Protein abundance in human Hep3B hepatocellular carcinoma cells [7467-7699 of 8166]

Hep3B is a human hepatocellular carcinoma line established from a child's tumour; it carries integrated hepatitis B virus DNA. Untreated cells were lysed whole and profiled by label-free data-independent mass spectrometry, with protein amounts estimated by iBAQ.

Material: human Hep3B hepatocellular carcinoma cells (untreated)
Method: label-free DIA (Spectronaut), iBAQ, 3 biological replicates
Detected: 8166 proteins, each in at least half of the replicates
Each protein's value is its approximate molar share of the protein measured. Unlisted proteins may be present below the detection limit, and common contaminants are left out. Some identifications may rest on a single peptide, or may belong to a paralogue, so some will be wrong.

rank,symbol,protein name,amount (ppm),found in
7467,SERAC1,Protein SERAC1,0.38,3/3
7468,CCDC186,Coiled-coil domain-containing protein 186,0.38,3/3
7469,ASNSD1,Asparagine synthetase domain-containing protein 1,0.38,3/3
7470,ANKS4B,Ankyrin repeat and SAM domain-containing protein 4B,0.38,2/3
7471,RNF10,E3 ubiquitin-protein ligase RNF10,0.38,2/3
7472,BRIP1,Fanconi anemia group J protein,0.38,3/3
7473,CLCN3,H(+)/Cl(-) exchange transporter 3,0.38,3/3
7474,ARL2BP,ADP-ribosylation factor-like protein 2-binding protein,0.38,2/3
7475,PABIR2,PABIR family member 2,0.38,2/3
7476,DYM,Dymeclin,0.38,3/3
7477,OBI1,ORC ubiquitin ligase 1,0.37,3/3
7478,STXBP1,Syntaxin-binding protein 1,0.37,2/3
7479,SMG6,Telomerase-binding protein EST1A,0.37,3/3
7480,ZNF771,Zinc finger protein 771,0.37,3/3
7481,GPATCH2,G patch domain-containing protein 2,0.37,3/3
7482,SLFN14,Protein SLFN14,0.37,3/3
7483,OAS3,2'-5'-oligoadenylate synthase 3,0.37,3/3
7484,STARD9,StAR-related lipid transfer protein 9,0.37,3/3
7485,NSUN7,Putative methyltransferase NSUN7,0.37,3/3
7486,LMTK2,Serine/threonine-protein kinase LMTK2,0.37,3/3
7487,CCDC61,Centrosomal protein CCDC61,0.37,3/3
7488,RPL10L,Ribosomal protein uL16-like,0.37,2/3
7489,TYW1,S-adenosyl-L-methionine-dependent tRNA 4-demethylwyosine synthase TYW1,0.37,3/3
7490,SHQ1,Protein SHQ1 homolog,0.37,3/3
7491,DXO,Decapping and exoribonuclease protein,0.37,3/3
7492,NOMO1,BOS complex subunit NOMO1,0.37,3/3
7493,IDUA,Alpha-L-iduronidase,0.37,3/3
7494,TTPAL,Alpha-tocopherol transfer protein-like,0.36,2/3
7495,CHSY1,Chondroitin sulfate synthase 1,0.36,3/3
7496,EPHB2,Ephrin type-B receptor 2,0.36,3/3
7497,FAM120C,Constitutive coactivator of PPAR-gamma-like protein 2,0.36,3/3
7498,GID4,Glucose-induced degradation protein 4 homolog,0.36,3/3
7499,FCHSD1,F-BAR and double SH3 domains protein 1,0.36,3/3
7500,MROH1,Maestro heat-like repeat-containing protein family member 1,0.36,3/3
7501,SRSF8,Serine/arginine-rich splicing factor 8,0.36,2/3
7502,LARP1B,La-related protein 1B,0.36,3/3
7503,TOPAZ1,Protein TOPAZ1,0.36,2/3
7504,DIXDC1,Dixin,0.36,3/3
7505,DYNC2LI1,Cytoplasmic dynein 2 light intermediate chain 1,0.35,2/3
7506,ZCCHC13,Zinc finger CCHC domain-containing protein 13,0.35,3/3
7507,TTC12,Tetratricopeptide repeat protein 12,0.35,3/3
7508,UBN2,Ubinuclein-2,0.35,3/3
7509,CFAP54,Cilia- and flagella-associated protein 54,0.35,3/3
7510,NUAK1,NUAK family SNF1-like kinase 1,0.35,3/3
7511,PLEKHA3,Pleckstrin homology domain-containing family A member 3,0.35,2/3
7512,NR5A2,Nuclear receptor subfamily 5 group A member 2,0.35,3/3
7513,SPTLC3,Serine palmitoyltransferase 3,0.35,2/3
7514,SEMA4B,Semaphorin-4B,0.35,3/3
7515,CRYBG3,Very large A-kinase anchor protein,0.35,3/3
7516,PPP1R16A,Protein phosphatase 1 regulatory subunit 16A,0.35,3/3
7517,NRGN,Neurogranin,0.34,2/3
7518,TNRC18,Trinucleotide repeat-containing gene 18 protein,0.34,3/3
7519,BICRA,BRD4-interacting chromatin-remodeling complex-associated protein,0.34,3/3
7520,NR2F2,COUP transcription factor 2,0.34,3/3
7521,POLE2,DNA polymerase epsilon subunit 2,0.34,3/3
7522,PLTP,Phospholipid transfer protein,0.34,3/3
7523,KLHL42,Kelch-like protein 42,0.34,3/3
7524,XIRP1,Xin actin-binding repeat-containing protein 1,0.34,3/3
7525,STK11IP,Serine/threonine-protein kinase 11-interacting protein,0.34,3/3
7526,FPGT,Fucose-1-phosphate guanylyltransferase,0.34,3/3
7527,AMZ2,Archaemetzincin-2,0.34,2/3
7528,KIF18A,Kinesin-like protein KIF18A,0.34,3/3
7529,CBY1,Protein chibby homolog 1,0.34,3/3
7530,CDC25B,M-phase inducer phosphatase 2,0.34,2/3
7531,SORL1,Sortilin-related receptor,0.34,3/3
7532,BBX,HMG box transcription factor BBX,0.34,3/3
7533,OTUB2,Ubiquitin thioesterase OTUB2,0.34,3/3
7534,TFDP3,Transcription factor Dp family member 3,0.34,3/3
7535,L1CAM,Neural cell adhesion molecule L1,0.34,3/3
7536,ATF3,Cyclic AMP-dependent transcription factor ATF-3,0.34,3/3
7537,SLC39A4,Zinc transporter ZIP4,0.34,2/3
7538,MFSD6,Major facilitator superfamily domain-containing protein 6,0.33,3/3
7539,MARCHF6,E3 ubiquitin-protein ligase MARCHF6,0.33,3/3
7540,NEK1,Serine/threonine-protein kinase Nek1,0.33,3/3
7541,SPRY4,Protein sprouty homolog 4,0.33,2/3
7542,EXO1,Exonuclease 1,0.33,3/3
7543,WLS,Protein wntless homolog,0.33,3/3
7544,ZNF646,Zinc finger protein 646,0.33,3/3
7545,RXYLT1,Ribitol-5-phosphate xylosyltransferase 1,0.33,3/3
7546,PANX1,Pannexin-1,0.33,3/3
7547,ZNF574,Zinc finger protein 574,0.33,2/3
7548,SLC25A39,Mitochondrial glutathione transporter SLC25A39,0.33,3/3
7549,ICOSLG,ICOS ligand,0.33,3/3
7550,ZFC3H1,Zinc finger C3H1 domain-containing protein,0.33,3/3
7551,SUFU,Suppressor of fused homolog,0.33,2/3
7552,DYRK1B,Dual specificity tyrosine-phosphorylation-regulated kinase 1B,0.33,3/3
7553,CRPPA,D-ribitol-5-phosphate cytidylyltransferase,0.33,3/3
7554,INO80,Chromatin-remodeling ATPase INO80,0.33,3/3
7555,KMT5B,Histone-lysine N-methyltransferase KMT5B,0.33,3/3
7556,ALPL,"Alkaline phosphatase, tissue-nonspecific isozyme",0.33,3/3
7557,GPBP1L1,Vasculin-like protein 1,0.32,3/3
7558,KIF7,Kinesin-like protein KIF7,0.32,3/3
7559,GDPD3,Lysophospholipase D GDPD3,0.32,2/3
7560,SMPDL3A,Cyclic GMP-AMP phosphodiesterase SMPDL3A,0.32,3/3
7561,BNC2,Zinc finger protein basonuclin-2,0.32,3/3
7562,ST3GAL4,"CMP-N-acetylneuraminate-beta-galactosamide-alpha-2,3-sialyltransferase 4",0.32,2/3
7563,TNFAIP3,Tumor necrosis factor alpha-induced protein 3,0.32,3/3
7564,SLC25A46,Mitochondrial outer membrane protein SLC25A46,0.32,2/3
7565,ITGA9,Integrin alpha-9,0.32,3/3
7566,TPST2,Protein-tyrosine sulfotransferase 2,0.32,2/3
7567,LMBRD2,G-protein coupled receptor-associated protein LMBRD2,0.32,3/3
7568,HSPA12B,Heat shock 70 kDa protein 12B,0.32,3/3
7569,RUNDC1,RUN domain-containing protein 1,0.31,3/3
7570,LIPT2,"Octanoyl-[acyl-carrier-protein]:protein N-octanoyltransferase LIPT2, mitochondrial",0.31,2/3
7571,CABLES1,CDK5 and ABL1 enzyme substrate 1,0.31,3/3
7572,IFT172,Intraflagellar transport protein 172 homolog,0.31,2/3
7573,CREB5,Cyclic AMP-responsive element-binding protein 5,0.31,3/3
7574,WDR20,WD repeat-containing protein 20,0.31,3/3
7575,ASH1L,Histone-lysine N-methyltransferase ASH1L,0.31,3/3
7576,GMFG,Glia maturation factor gamma,0.31,2/3
7577,SGPP1,Sphingosine-1-phosphate phosphatase 1,0.31,3/3
7578,RPS6KC1,Ribosomal protein S6 kinase delta-1,0.31,3/3
7579,NKIRAS1,NF-kappa-B inhibitor-interacting Ras-like protein 1,0.31,3/3
7580,L3MBTL3,Lethal(3)malignant brain tumor-like protein 3,0.31,3/3
7581,ZNF503,Zinc finger protein 503,0.31,3/3
7582,HERC1,Probable E3 ubiquitin-protein ligase HERC1,0.31,3/3
7583,LIMK1,LIM domain kinase 1,0.31,3/3
7584,SP110,Sp110 nuclear body protein,0.3,3/3
7585,FITM2,Acyl-coenzyme A diphosphatase FITM2,0.3,2/3
7586,NUDT18,8-oxo-dGDP phosphatase NUDT18,0.3,3/3
7587,TFE3,Transcription factor E3,0.3,3/3
7588,SNX19,Sorting nexin-19,0.3,3/3
7589,APC,Adenomatous polyposis coli protein,0.3,3/3
7590,LGSN,Lengsin,0.3,3/3
7591,EVI5L,EVI5-like protein,0.3,3/3
7592,KSR1,Kinase suppressor of Ras 1,0.3,3/3
7593,NEK5,Serine/threonine-protein kinase Nek5,0.3,3/3
7594,PAN3,PAN2-PAN3 deadenylation complex subunit PAN3,0.3,3/3
7595,FAM76A,Protein FAM76A,0.3,3/3
7596,PXDN,Peroxidasin homolog,0.3,2/3
7597,NEK3,Serine/threonine-protein kinase Nek3,0.3,3/3
7598,IPPK,Inositol-pentakisphosphate 2-kinase,0.3,3/3
7599,LPIN1,Phosphatidate phosphatase LPIN1,0.3,2/3
7600,WDR47,WD repeat-containing protein 47,0.3,3/3
7601,SMOX,Spermine oxidase,0.3,3/3
7602,PRUNE2,Protein prune homolog 2,0.29,3/3
7603,ENPP2,Autotaxin,0.29,3/3
7604,UGT2A2,UDP-glucuronosyltransferase 2A2,0.29,3/3
7605,TNIP2,TNFAIP3-interacting protein 2,0.29,3/3
7606,USP30,Ubiquitin carboxyl-terminal hydrolase 30,0.29,3/3
7607,FAM111A,Serine protease FAM111A,0.29,2/3
7608,EPG5,Ectopic P granules protein 5 homolog,0.29,3/3
7609,PRSS8,Prostasin,0.29,2/3
7610,FOXM1,Forkhead box protein M1,0.29,3/3
7611,PTPRJ,Receptor-type tyrosine-protein phosphatase eta,0.29,3/3
7612,ABHD4,(Lyso)-N-acylphosphatidylethanolamine lipase,0.28,3/3
7613,ANTXR2,Anthrax toxin receptor 2,0.28,3/3
7614,METTL6,tRNA N(3)-cytidine methyltransferase METTL6,0.28,3/3
7615,OAF,Out at first protein homolog,0.28,2/3
7616,TRIM23,E3 ubiquitin-protein ligase TRIM23,0.28,2/3
7617,MICA,MHC class I polypeptide-related sequence A,0.28,2/3
7618,NAV3,Neuron navigator 3,0.28,3/3
7619,CLK1,Dual specificity protein kinase CLK1,0.28,3/3
7620,UGT8,2-hydroxyacylsphingosine 1-beta-galactosyltransferase,0.28,3/3
7621,SAMD11,Sterile alpha motif domain-containing protein 11,0.28,3/3
7622,SIDT2,SID1 transmembrane family member 2,0.28,3/3
7623,ARHGEF17,Rho guanine nucleotide exchange factor 17,0.28,3/3
7624,LRRC14,Leucine-rich repeat-containing protein 14,0.28,3/3
7625,KAT5,Histone acetyltransferase KAT5,0.28,3/3
7626,CAV2,Caveolin-2,0.28,3/3
7627,CD5L,CD5 antigen-like,0.27,3/3
7628,CPAP,Centrosomal P4.1-associated protein,0.27,2/3
7629,GCNT4,"Beta-1,3-galactosyl-O-glycosyl-glycoprotein beta-1,6-N-acetylglucosaminyltransferase 4",0.27,2/3
7630,TMEM131L,Transmembrane protein 131-like,0.27,3/3
7631,TNFRSF10A,Tumor necrosis factor receptor superfamily member 10A,0.27,2/3
7632,ICE2,Little elongation complex subunit 2,0.27,3/3
7633,SFRP1,Secreted frizzled-related protein 1,0.27,2/3
7634,ZNF460,Zinc finger protein 460,0.27,3/3
7635,RWDD2A,RWD domain-containing protein 2A,0.27,3/3
7636,HECTD4,Probable E3 ubiquitin-protein ligase HECTD4,0.27,3/3
7637,ZNF277,Zinc finger protein 277,0.27,3/3
7638,ZMIZ1,Zinc finger MIZ domain-containing protein 1,0.27,3/3
7639,AP4B1,AP-4 complex subunit beta-1,0.27,3/3
7640,GPR39,G-protein coupled receptor 39,0.27,3/3
7641,VEZF1,Vascular endothelial zinc finger 1,0.27,3/3
7642,HEG1,Protein HEG homolog 1,0.27,3/3
7643,SLC6A11,Sodium- and chloride-dependent GABA transporter 3,0.27,3/3
7644,SORCS1,VPS10 domain-containing receptor SorCS1,0.27,3/3
7645,SRF,Serum response factor,0.27,3/3
7646,ABCA13,ATP-binding cassette sub-family A member 13,0.27,2/3
7647,AMBRA1,Activating molecule in BECN1-regulated autophagy protein 1,0.27,3/3
7648,MIER2,Mesoderm induction early response protein 2,0.27,3/3
7649,MFSD9,Major facilitator superfamily domain-containing protein 9,0.26,3/3
7650,ASAP2,"Arf-GAP with SH3 domain, ANK repeat and PH domain-containing protein 2",0.26,3/3
7651,WDR19,WD repeat-containing protein 19,0.26,3/3
7652,SLC38A9,Neutral amino acid transporter 9,0.26,3/3
7653,KITLG,Kit ligand,0.26,2/3
7654,RGS12,Regulator of G-protein signaling 12,0.26,3/3
7655,METTL17,"Ribosome assembly protein METTL17, mitochondrial",0.26,3/3
7656,PHF20L1,PHD finger protein 20-like protein 1,0.26,3/3
7657,ZNF564,Zinc finger protein 564,0.26,2/3
7658,MIGA1,Mitoguardin 1,0.26,3/3
7659,TEPSIN,AP-4 complex accessory subunit Tepsin,0.26,3/3
7660,IFT81,Intraflagellar transport protein 81 homolog,0.26,3/3
7661,ZBTB11,Zinc finger and BTB domain-containing protein 11,0.26,3/3
7662,NAV1,Neuron navigator 1,0.26,3/3
7663,HGF,Hepatocyte growth factor,0.26,3/3
7664,DES,Desmin,0.26,3/3
7665,OMA1,"Metalloendopeptidase OMA1, mitochondrial",0.26,3/3
7666,DALRD3,DALR anticodon-binding domain-containing protein 3,0.25,2/3
7667,CYP2J2,Cytochrome P450 2J2,0.25,3/3
7668,ADGRA3,Adhesion G protein-coupled receptor A3,0.25,2/3
7669,RWDD2B,RWD domain-containing protein 2B,0.25,3/3
7670,FEZF2,Fez family zinc finger protein 2,0.25,3/3
7671,SSH1,Protein phosphatase Slingshot homolog 1,0.25,3/3
7672,AHI1,Jouberin,0.25,3/3
7673,ASPM,Abnormal spindle-like microcephaly-associated protein,0.25,3/3
7674,MED7,Mediator of RNA polymerase II transcription subunit 7,0.25,3/3
7675,ZNF883,Zinc finger protein 883,0.25,3/3
7676,FOXO3B,Forkhead box protein O3B,0.25,3/3
7677,CNKSR1,Connector enhancer of kinase suppressor of ras 1,0.25,3/3
7678,FAM219B,Protein FAM219B,0.25,3/3
7679,LXN,Latexin,0.25,2/3
7680,TAP2,Antigen peptide transporter 2,0.25,2/3
7681,PGM5,Phosphoglucomutase-like protein 5,0.24,2/3
7682,DNA2,DNA replication ATP-dependent helicase/nuclease DNA2,0.24,3/3
7683,TRNP1,TMF-regulated nuclear protein 1,0.24,3/3
7684,FOXO3,Forkhead box protein O3,0.24,3/3
7685,DLG5,Disks large homolog 5,0.24,3/3
7686,CERS1,Ceramide synthase 1,0.24,3/3
7687,GPRIN3,G protein-regulated inducer of neurite outgrowth 3,0.24,3/3
7688,KDM2B,Lysine-specific demethylase 2B,0.24,3/3
7689,MAP2K5,Dual specificity mitogen-activated protein kinase kinase 5,0.24,3/3
7690,SERPINA6,Corticosteroid-binding globulin,0.24,3/3
7691,APOBEC3F,DNA dC->dU-editing enzyme APOBEC-3F,0.24,3/3
7692,COL10A1,Collagen alpha-1(X) chain,0.24,3/3
7693,PHF19,PHD finger protein 19,0.24,2/3
7694,SETD9,SET domain-containing protein 9,0.24,3/3
7695,SLC39A9,Zinc transporter ZIP9,0.24,3/3
7696,ZEB2,Zinc finger E-box-binding homeobox 2,0.24,2/3
7697,KBTBD6,Kelch repeat and BTB domain-containing protein 6,0.24,3/3
7698,C1RL,Complement C1r subcomponent-like protein,0.24,3/3
7699,MARF1,Meiosis regulator and mRNA stability factor 1,0.23,3/3